# ZMO0087 – Uncharacterized protein, Zymomonas mobilis

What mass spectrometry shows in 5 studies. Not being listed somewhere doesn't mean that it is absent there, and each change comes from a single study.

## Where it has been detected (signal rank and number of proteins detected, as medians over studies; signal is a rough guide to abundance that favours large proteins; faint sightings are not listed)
* cultured cells [rank 910 of 1500 (4 studies, 550 to 940)]

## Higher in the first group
* minimal vs rich medium, anaerobic, growth phase, in Zymomonas mobilis ZM4 cells grown in minimal medium with glucose vs Zymomonas mobilis ZM4 cells grown in rich medium with glucose: 2.2× (n=3)
* 0.3 M ethanol vs untreated minimal medium, in Zymomonas mobilis ZM4 cultures grown anaerobically: 2.2× (n=3)

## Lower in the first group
* cellobiose-adapted growth vs glucose growth, in extracellular fraction (culture supernatant) of Zymomonas mobilis ZM4 expressing Caulobacter crescentus glycosyl hydrolase GH3: 3.2× (n=3)
* sucrose-adapted growth vs glucose growth, in extracellular fraction (culture supernatant) of Zymomonas mobilis ZM4 expressing Caulobacter crescentus glycosyl hydrolase GH3: 2.9× (n=3)
* 50% hydrolysate vs minimal medium, in Zymomonas mobilis ZM4 cultures grown anaerobically: 2.1× (n=3)
* 100% hydrolysate vs minimal medium, in Zymomonas mobilis ZM4 cultures grown anaerobically: 4.6× (n=3)